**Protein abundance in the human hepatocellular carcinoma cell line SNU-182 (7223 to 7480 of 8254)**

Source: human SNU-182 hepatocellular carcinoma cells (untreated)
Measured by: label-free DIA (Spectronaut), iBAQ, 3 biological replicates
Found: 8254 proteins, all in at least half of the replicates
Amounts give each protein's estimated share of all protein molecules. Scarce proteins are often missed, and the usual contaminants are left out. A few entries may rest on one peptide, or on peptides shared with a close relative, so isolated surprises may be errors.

| gene name | accession | description | amount (ppm) |
| --- | --- | --- | --- |
| SIDT2 | Q8NBJ9 | SID1 transmembrane family member 2 | 0.57 |
| APBA3 | O96018 | Amyloid-beta A4 precursor protein-binding family A member 3 | 0.57 |
| S100PBP | Q96BU1 | S100P-binding protein | 0.57 |
| MLF1 | P58340 | Myeloid leukemia factor 1 | 0.57 |
| IGSF3 | O75054 | Immunoglobulin superfamily member 3 | 0.57 |
| LRRC8C | Q8TDW0 | Volume-regulated anion channel subunit LRRC8C | 0.56 |
| KIF7 | Q2M1P5 | Kinesin-like protein KIF7 | 0.56 |
| NABP2 | Q9BQ15 | SOSS complex subunit B1 | 0.56 |
| ZBTB21 | Q9ULJ3 | Zinc finger and BTB domain-containing protein 21 | 0.56 |
| PATJ | Q8NI35 | InaD-like protein | 0.56 |
| JADE3 | Q92613 | Protein Jade-3 | 0.56 |
| ZBED1 | O96006 | E3 SUMO-protein ligase ZBED1 | 0.55 |
| UBA7 | P41226 | Ubiquitin-like modifier-activating enzyme 7 | 0.55 |
| FGD6 | Q6ZV73 | FYVE, RhoGEF and PH domain-containing protein 6 | 0.55 |
| ENTREP1 | Q15884 | Endosomal transmembrane epsin interactor 1 | 0.55 |
| SLC37A4 | O43826 | Glucose-6-phosphate exchanger SLC37A4 | 0.55 |
| AMBRA1 | Q9C0C7 | Activating molecule in BECN1-regulated autophagy protein 1 | 0.55 |
| IFT140 | Q96RY7 | Intraflagellar transport protein 140 homolog | 0.55 |
| ATF2 | P15336 | Cyclic AMP-dependent transcription factor ATF-2 | 0.55 |
| IFT57 | Q9NWB7 | Intraflagellar transport protein 57 homolog | 0.55 |
| PRG4 | Q92954 | Proteoglycan 4 | 0.55 |
| PIEZO1 | Q92508 | Piezo-type mechanosensitive ion channel component 1 | 0.55 |
| RIGI | O95786 | Antiviral innate immune response receptor RIG-I | 0.54 |
| HES1 | Q14469 | Transcription factor HES-1 | 0.54 |
| CNNM4 | Q6P4Q7 | Metal transporter CNNM4 | 0.54 |
| LIN54 | Q6MZP7 | Protein lin-54 homolog | 0.54 |
| PRDM10 | Q9NQV6 | PR domain zinc finger protein 10 | 0.54 |
| ELF2 | Q15723 | ETS-related transcription factor Elf-2 | 0.54 |
| DECR2 | Q9NUI1 | Peroxisomal 2,4-dienoyl-CoA reductase [(3E)-enoyl-CoA-producing] | 0.54 |
| ATP7A | Q04656 | Copper-transporting ATPase 1 | 0.54 |
| Q6ZSV7 | Q6ZSV7 | Putative uncharacterized protein FLJ45177 | 0.54 |
| PEX6 | Q13608 | Peroxisomal ATPase PEX6 | 0.54 |
| RNPC3 | Q96LT9 | RNA-binding region-containing protein 3 | 0.54 |
| ADGRG1 | Q9Y653 | Adhesion G-protein coupled receptor G1 | 0.54 |
| BBS2 | Q9BXC9 | BBSome complex member BBS2 | 0.53 |
| NRDE2 | Q9H7Z3 | Nuclear exosome regulator NRDE2 | 0.53 |
| TEAD3 | Q99594 | Transcriptional enhancer factor TEF-5 | 0.53 |
| RGS17 | Q9UGC6 | Regulator of G-protein signaling 17 | 0.53 |
| ZER1 | Q7Z7L7 | Protein zer-1 homolog | 0.53 |
| TRPS1 | Q9UHF7 | Zinc finger transcription factor Trps1 | 0.53 |
| HMGXB4 | Q9UGU5 | HMG domain-containing protein 4 | 0.53 |
| KIF16B | Q96L93 | Kinesin-like protein KIF16B | 0.53 |
| PANX1 | Q96RD7 | Pannexin-1 | 0.53 |
| ACBD7 | Q8N6N7 | Acyl-CoA-binding domain-containing protein 7 | 0.53 |
| E2F3 | O00716 | Transcription factor E2F3 | 0.53 |
| ANGEL2 | Q5VTE6 | Protein angel homolog 2 | 0.53 |
| PRKD1 | Q15139 | Serine/threonine-protein kinase D1 | 0.52 |
| BMP4 | P12644 | Bone morphogenetic protein 4 | 0.52 |
| KLHL21 | Q9UJP4 | Kelch-like protein 21 | 0.52 |
| TBX3 | O15119 | T-box transcription factor TBX3 | 0.52 |
| MCRS1 | Q96EZ8 | Microspherule protein 1 | 0.52 |
| NAV2 | Q8IVL1 | Neuron navigator 2 | 0.52 |
| TNFRSF10B | O14763 | Tumor necrosis factor receptor superfamily member 10B | 0.52 |
| VPS54 | Q9P1Q0 | Vacuolar protein sorting-associated protein 54 | 0.51 |
| TYSND1 | Q2T9J0 | Peroxisomal leader peptide-processing protease | 0.51 |
| HACD4 | Q5VWC8 | Very-long-chain (3R)-3-hydroxyacyl-CoA dehydratase 4 | 0.51 |
| ATF7 | P17544 | Cyclic AMP-dependent transcription factor ATF-7 | 0.51 |
| TMEM35B | Q8NCS4 | Transmembrane protein 35B | 0.51 |
| SLC6A6 | P31641 | Sodium- and chloride-dependent taurine transporter | 0.51 |
| ARHGAP23 | Q9P227 | Rho GTPase-activating protein 23 | 0.51 |
| EIF2AK3 | Q9NZJ5 | Eukaryotic translation initiation factor 2-alpha kinase 3 | 0.51 |
| CDCA2 | Q69YH5 | Cell division cycle-associated protein 2 | 0.51 |
| PLCB4 | Q15147 | 1-phosphatidylinositol 4,5-bisphosphate phosphodiesterase beta-4 | 0.51 |
| SIPA1L3 | O60292 | Signal-induced proliferation-associated 1-like protein 3 | 0.51 |
| MT-CO1 | P00395 | Cytochrome c oxidase subunit 1 | 0.5 |
| ANKRD27 | Q96NW4 | Ankyrin repeat domain-containing protein 27 | 0.5 |
| SETX | Q7Z333 | Probable helicase senataxin | 0.5 |
| ASXL2 | Q76L83 | Putative Polycomb group protein ASXL2 | 0.5 |
| ATN1 | P54259 | Atrophin-1 | 0.5 |
| PLEKHF1 | Q96S99 | Pleckstrin homology domain-containing family F member 1 | 0.5 |
| RNF10 | Q8N5U6 | E3 ubiquitin-protein ligase RNF10 | 0.5 |
| TTC21B | Q7Z4L5 | Tetratricopeptide repeat protein 21B | 0.5 |
| PIBF1 | Q8WXW3 | Progesterone-induced-blocking factor 1 | 0.5 |
| MYO1F | O00160 | Unconventional myosin-If | 0.5 |
| FOXC1 | Q12948 | Forkhead box protein C1 | 0.5 |
| OIP5 | O43482 | Protein Mis18-beta | 0.5 |
| PKNOX1 | P55347 | Homeobox protein PKNOX1 | 0.5 |
| NUDT22 | Q9BRQ3 | Uridine diphosphate glucose pyrophosphatase NUDT22 | 0.5 |
| PLD2 | O14939 | Phospholipase D2 | 0.49 |
| BBS7 | Q8IWZ6 | BBSome complex member BBS7 | 0.49 |
| PAN3 | Q58A45 | PAN2-PAN3 deadenylation complex subunit PAN3 | 0.49 |
| ITFG2 | Q969R8 | KICSTOR complex protein ITFG2 | 0.49 |
| SH3TC1 | Q8TE82 | SH3 domain and tetratricopeptide repeat-containing protein 1 | 0.49 |
| ARHGAP21 | Q5T5U3 | Rho GTPase-activating protein 21 | 0.49 |
| JAG1 | P78504 | Protein jagged-1 | 0.49 |
| ABCC5 | O15440 | ATP-binding cassette sub-family C member 5 | 0.49 |
| SPRYD3 | Q8NCJ5 | SPRY domain-containing protein 3 | 0.49 |
| SEPTIN1 | Q8WYJ6 | Septin-1 | 0.49 |
| FAM171A1 | Q5VUB5 | Protein FAM171A1 | 0.49 |
| SLC47A1 | Q96FL8 | Multidrug and toxin extrusion protein 1 | 0.49 |
| HIVEP3 | Q5T1R4 | Transcription factor HIVEP3 | 0.48 |
| ZBTB1 | Q9Y2K1 | Zinc finger and BTB domain-containing protein 1 | 0.48 |
| MIGA1 | Q8NAN2 | Mitoguardin 1 | 0.48 |
| DDR2 | Q16832 | Discoidin domain-containing receptor 2 | 0.48 |
| SECISBP2L | Q93073 | Selenocysteine insertion sequence-binding protein 2-like | 0.48 |
| SNAPC4 | Q5SXM2 | snRNA-activating protein complex subunit 4 | 0.48 |
| JCAD | Q9P266 | Junctional cadherin 5-associated protein | 0.48 |
| S100A8 | P05109 | Protein S100-A8 | 0.48 |
| ALKBH2 | Q6NS38 | DNA oxidative demethylase ALKBH2 | 0.48 |
| ZNF292 | O60281 | Zinc finger protein 292 | 0.48 |
| BRD1 | O95696 | Bromodomain-containing protein 1 | 0.48 |
| HERC1 | Q15751 | Probable E3 ubiquitin-protein ligase HERC1 | 0.48 |
| RAB30 | Q15771 | Ras-related protein Rab-30 | 0.48 |
| TTC12 | Q9H892 | Tetratricopeptide repeat protein 12 | 0.47 |
| ATCAY | Q86WG3 | Caytaxin | 0.47 |
| USP38 | Q8NB14 | Ubiquitin carboxyl-terminal hydrolase 38 | 0.47 |
| MTRES1 | Q9P0P8 | Mitochondrial transcription rescue factor 1 | 0.47 |
| UBD | O15205 | Ubiquitin D | 0.47 |
| PCDHA2 | Q9Y5H9 | Protocadherin alpha-2 | 0.47 |
| NGRN | Q9NPE2 | Neugrin | 0.47 |
| KDM2B | Q8NHM5 | Lysine-specific demethylase 2B | 0.47 |
| SH3RF1 | Q7Z6J0 | E3 ubiquitin-protein ligase SH3RF1 | 0.47 |
| NR2C1 | P13056 | Nuclear receptor subfamily 2 group C member 1 | 0.47 |
| WRAP73 | Q9P2S5 | WD repeat-containing protein WRAP73 | 0.47 |
| TYW1 | Q9NV66 | S-adenosyl-L-methionine-dependent tRNA 4-demethylwyosine synthase TYW1 | 0.47 |
| TMOD1 | P28289 | Tropomodulin-1 | 0.47 |
| GPATCH2 | Q9NW75 | G patch domain-containing protein 2 | 0.47 |
| CPB2 | Q96IY4 | Carboxypeptidase B2 | 0.47 |
| DTNA | Q9Y4J8 | Dystrobrevin alpha | 0.47 |
| ZNF580 | Q9UK33 | Zinc finger protein 580 | 0.46 |
| MAN2A2 | P49641 | Alpha-mannosidase 2x | 0.46 |
| NEURL4 | Q96JN8 | Neuralized-like protein 4 | 0.46 |
| NAT1 | P18440 | Arylamine N-acetyltransferase 1 | 0.46 |
| C1QB | P02746 | Complement C1q subcomponent subunit B | 0.46 |
| BCAR3 | O75815 | Breast cancer anti-estrogen resistance protein 3 | 0.46 |
| GPX3 | P22352 | Glutathione peroxidase 3 | 0.46 |
| HEXIM2 | Q96MH2 | Protein HEXIM2 | 0.46 |
| FAP | Q12884 | Prolyl endopeptidase FAP | 0.46 |
| SARAF | Q96BY9 | Store-operated calcium entry-associated regulatory factor | 0.46 |
| POLR3H | Q9Y535 | DNA-directed RNA polymerase III subunit RPC8 | 0.46 |
| VEZT | Q9HBM0 | Vezatin | 0.46 |
| EVL | Q9UI08 | Ena/VASP-like protein | 0.46 |
| RSAD1 | Q9HA92 | Radical S-adenosyl methionine domain-containing protein 1, mitochondrial | 0.46 |
| ARHGAP11A | Q6P4F7 | Rho GTPase-activating protein 11A | 0.46 |
| GIGYF1 | O75420 | GRB10-interacting GYF protein 1 | 0.46 |
| SMURF1 | Q9HCE7 | E3 ubiquitin-protein ligase SMURF1 | 0.46 |
| NDFIP2 | Q9NV92 | NEDD4 family-interacting protein 2 | 0.45 |
| SPRY2 | O43597 | Protein sprouty homolog 2 | 0.45 |
| HLA-G | P17693 | HLA class I histocompatibility antigen, alpha chain G | 0.45 |
| KIF20B | Q96Q89 | Kinesin-like protein KIF20B | 0.45 |
| AGXT | P21549 | Alanine--glyoxylate aminotransferase | 0.45 |
| KMT5C | Q86Y97 | Histone-lysine N-methyltransferase KMT5C | 0.45 |
| CHCHD5 | Q9BSY4 | Coiled-coil-helix-coiled-coil-helix domain-containing protein 5 | 0.45 |
| CCDC117 | Q8IWD4 | Coiled-coil domain-containing protein 117 | 0.45 |
| SLC6A8 | P48029 | Sodium- and chloride-dependent creatine transporter 1 | 0.45 |
| SLC20A2 | Q08357 | Sodium-dependent phosphate transporter 2 | 0.45 |
| ICE2 | Q659A1 | Little elongation complex subunit 2 | 0.45 |
| POLR3GL | Q9BT43 | DNA-directed RNA polymerase III subunit RPC7-like | 0.44 |
| KCTD7 | Q96MP8 | BTB/POZ domain-containing protein KCTD7 | 0.44 |
| CCDC92 | Q53HC0 | Coiled-coil domain-containing protein 92 | 0.44 |
| ANKRD54 | Q6NXT1 | Ankyrin repeat domain-containing protein 54 | 0.44 |
| HMG20B | Q9P0W2 | SWI/SNF-related matrix-associated actin-dependent regulator of chromatin subfamily E member 1-related | 0.44 |
| TMEM102 | Q8N9M5 | Transmembrane protein 102 | 0.44 |
| SLX4 | Q8IY92 | Structure-specific endonuclease subunit SLX4 | 0.44 |
| RNF185 | Q96GF1 | E3 ubiquitin-protein ligase RNF185 | 0.44 |
| GSE1 | Q14687 | Genetic suppressor element 1 | 0.44 |
| BEND3 | Q5T5X7 | BEN domain-containing protein 3 | 0.44 |
| TTC28 | Q96AY4 | Tetratricopeptide repeat protein 28 | 0.44 |
| ETV3 | P41162 | ETS translocation variant 3 | 0.44 |
| TNK1 | Q13470 | Non-receptor tyrosine-protein kinase TNK1 | 0.44 |
| INPP4B | O15327 | Inositol polyphosphate 4-phosphatase type II | 0.44 |
| PEX12 | O00623 | Peroxisome assembly protein 12 | 0.44 |
| SYNPO2 | Q9UMS6 | Synaptopodin-2 | 0.43 |
| DOCK4 | Q8N1I0 | Dedicator of cytokinesis protein 4 | 0.43 |
| CLK1 | P49759 | Dual specificity protein kinase CLK1 | 0.43 |
| FASTKD3 | Q14CZ7 | FAST kinase domain-containing protein 3, mitochondrial | 0.43 |
| PCGF5 | Q86SE9 | Polycomb group RING finger protein 5 | 0.43 |
| NEIL3 | Q8TAT5 | Endonuclease 8-like 3 | 0.43 |
| CENPU | Q71F23 | Centromere protein U | 0.43 |
| DENND3 | A2RUS2 | DENN domain-containing protein 3 | 0.43 |
| SENP6 | Q9GZR1 | Sentrin-specific protease 6 | 0.43 |
| CFAP47 | Q6ZTR5 | Cilia- and flagella-associated protein 47 | 0.43 |
| VWA5B2 | Q8N398 | von Willebrand factor A domain-containing protein 5B2 | 0.43 |
| TRDMT1 | O14717 | tRNA (cytosine(38)-C(5))-methyltransferase | 0.43 |
| PGGHG | Q32M88 | Protein-glucosylgalactosylhydroxylysine glucosidase | 0.43 |
| PARP9 | Q8IXQ6 | Protein mono-ADP-ribosyltransferase PARP9 | 0.43 |
| SMOC1 | Q9H4F8 | SPARC-related modular calcium-binding protein 1 | 0.43 |
| DNAI4 | Q5VTH9 | Dynein axonemal intermediate chain 4 | 0.43 |
| MED26 | O95402 | Mediator of RNA polymerase II transcription subunit 26 | 0.43 |
| DLG5 | Q8TDM6 | Disks large homolog 5 | 0.42 |
| DNAJC30 | Q96LL9 | DnaJ homolog subfamily C member 30, mitochondrial | 0.42 |
| ADGRG6 | Q86SQ4 | Adhesion G-protein coupled receptor G6 | 0.42 |
| AP5B1 | Q2VPB7 | AP-5 complex subunit beta-1 | 0.42 |
| FIG4 | Q92562 | Polyphosphoinositide phosphatase | 0.42 |
| ANKRD16 | Q6P6B7 | Ankyrin repeat domain-containing protein 16 | 0.42 |
| PNMA6A | P0CW24 | Paraneoplastic antigen-like protein 6A | 0.42 |
| NRP1 | O14786 | Neuropilin-1 | 0.42 |
| COBL | O75128 | Protein cordon-bleu | 0.42 |
| RPL10L | Q96L21 | Ribosomal protein uL16-like | 0.42 |
| COL14A1 | Q05707 | Collagen alpha-1(XIV) chain | 0.42 |
| RWDD2B | P57060 | RWD domain-containing protein 2B | 0.42 |
| GRM5 | P41594 | Metabotropic glutamate receptor 5 | 0.42 |
| PIMREG | Q9BSJ6 | Protein PIMREG | 0.42 |
| RFX8 | Q6ZV50 | DNA-binding protein RFX8 | 0.41 |
| CCNL2 | Q96S94 | Cyclin-L2 | 0.41 |
| AGTPBP1 | Q9UPW5 | Cytosolic carboxypeptidase 1 | 0.41 |
| ZNF813 | Q6ZN06 | Zinc finger protein 813 | 0.41 |
| FAM76A | Q8TAV0 | Protein FAM76A | 0.41 |
| CACNA2D1 | P54289 | Voltage-dependent calcium channel subunit alpha-2/delta-1 | 0.41 |
| KDM6A | O15550 | Lysine-specific demethylase 6A | 0.41 |
| TMUB2 | Q71RG4 | Transmembrane and ubiquitin-like domain-containing protein 2 | 0.41 |
| HIRA | P54198 | Protein HIRA | 0.41 |
| SPOPL | Q6IQ16 | Speckle-type POZ protein-like | 0.41 |
| HHIP | Q96QV1 | Hedgehog-interacting protein | 0.41 |
| ADCY3 | O60266 | Adenylate cyclase type 3 | 0.41 |
| ATP1B4 | Q9UN42 | Protein ATP1B4 | 0.41 |
| MZT2A | Q6P582 | Mitotic-spindle organizing protein 2A | 0.41 |
| ZNF146 | Q15072 | Zinc finger protein OZF | 0.41 |
| BRCA1 | P38398 | Breast cancer type 1 susceptibility protein | 0.41 |
| FBXO9 | Q9UK97 | F-box only protein 9 | 0.41 |
| ITPRIPL2 | Q3MIP1 | Inositol 1,4,5-trisphosphate receptor-interacting protein-like 2 | 0.41 |
| COQ10B | Q9H8M1 | Coenzyme Q-binding protein COQ10 homolog B, mitochondrial | 0.4 |
| RPS6KC1 | Q96S38 | Ribosomal protein S6 kinase delta-1 | 0.4 |
| POP5 | Q969H6 | Ribonuclease P/MRP protein subunit POP5 | 0.4 |
| CACNB3 | P54284 | Voltage-dependent L-type calcium channel subunit beta-3 | 0.4 |
| DYSF | O75923 | Dysferlin | 0.4 |
| CRYM | Q14894 | Ketimine reductase mu-crystallin | 0.4 |
| SLC35A3 | Q9Y2D2 | UDP-N-acetylglucosamine transporter | 0.4 |
| ORM1 | P02763 | Alpha-1-acid glycoprotein 1 | 0.4 |
| MTMR3 | Q13615 | Phosphatidylinositol-3,5-bisphosphate 3-phosphatase MTMR3 | 0.4 |
| STK11IP | Q8N1F8 | Serine/threonine-protein kinase 11-interacting protein | 0.4 |
| FBXO28 | Q9NVF7 | F-box only protein 28 | 0.4 |
| PENK | P01210 | Proenkephalin-A | 0.4 |
| FAM234A | Q9H0X4 | Protein FAM234A | 0.4 |
| SYNM | O15061 | Synemin | 0.4 |
| ZNF574 | Q6ZN55 | Zinc finger protein 574 | 0.4 |
| PAOX | Q6QHF9 | Peroxisomal N(1)-acetyl-spermine/spermidine oxidase | 0.4 |
| NME2P1 | O60361 | Putative nucleoside diphosphate kinase | 0.4 |
| NPPB | P16860 | Natriuretic peptides B | 0.39 |
| DENND4A | Q7Z401 | C-myc promoter-binding protein | 0.39 |
| XRCC3 | O43542 | DNA repair protein XRCC3 | 0.39 |
| ZNF592 | Q92610 | Zinc finger protein 592 | 0.39 |
| MACIR | Q96GV9 | Macrophage immunometabolism regulator | 0.39 |
| LGR4 | Q9BXB1 | Leucine-rich repeat-containing G-protein coupled receptor 4 | 0.39 |
| SERAC1 | Q96JX3 | Protein SERAC1 | 0.39 |
| WNK4 | Q96J92 | Serine/threonine-protein kinase WNK4 | 0.39 |
| KLF3 | P57682 | Krueppel-like factor 3 | 0.39 |
| NAGPA | Q9UK23 | N-acetylglucosamine-1-phosphodiester alpha-N-acetylglucosaminidase | 0.39 |
| PIK3CD | O00329 | Phosphatidylinositol 4,5-bisphosphate 3-kinase catalytic subunit delta isoform | 0.39 |
| ERICH5 | Q6P6B1 | Glutamate-rich protein 5 | 0.39 |
| KMT2B | Q9UMN6 | Histone-lysine N-methyltransferase 2B | 0.39 |
| MED7 | O43513 | Mediator of RNA polymerase II transcription subunit 7 | 0.39 |
| RNF167 | Q9H6Y7 | E3 ubiquitin-protein ligase RNF167 | 0.39 |
| SLC9A7 | Q96T83 | Sodium/hydrogen exchanger 7 | 0.39 |
| OFD1 | O75665 | Centriole and centriolar satellite protein OFD1 | 0.38 |
| MROH1 | Q8NDA8 | Maestro heat-like repeat-containing protein family member 1 | 0.38 |
| SPP2 | Q13103 | Secreted phosphoprotein 24 | 0.38 |
| PCDHGB4 | Q9UN71 | Protocadherin gamma-B4 | 0.38 |
| WDR7 | Q9Y4E6 | WD repeat-containing protein 7 | 0.38 |
| TEPSIN | Q96N21 | AP-4 complex accessory subunit Tepsin | 0.38 |
| IGSF8 | Q969P0 | Immunoglobulin superfamily member 8 | 0.38 |
| CENPI | Q92674 | Centromere protein I | 0.38 |
| UIMC1 | Q96RL1 | BRCA1-A complex subunit RAP80 | 0.38 |
| NECTIN1 | Q15223 | Nectin-1 | 0.38 |
| KMT2D | O14686 | Histone-lysine N-methyltransferase 2D | 0.38 |
| TMEM134 | Q9H6X4 | Transmembrane protein 134 | 0.38 |
| WDR35 | Q9P2L0 | WD repeat-containing protein 35 | 0.38 |
| PHACTR2 | O75167 | Phosphatase and actin regulator 2 | 0.38 |